Title: HSPB6, Heat shock protein family B (small) member 6, Canis lupus [F1PWM7]

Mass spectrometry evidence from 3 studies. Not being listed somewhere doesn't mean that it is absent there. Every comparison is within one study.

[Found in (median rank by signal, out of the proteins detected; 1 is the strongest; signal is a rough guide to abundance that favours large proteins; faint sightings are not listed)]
mammary tumor — rank 270 of 2000 (1 study)
mammary gland stroma — rank 77 of 160 (1 study)
endothelial colony-forming cells — rank 3600 of 7200 (1 study)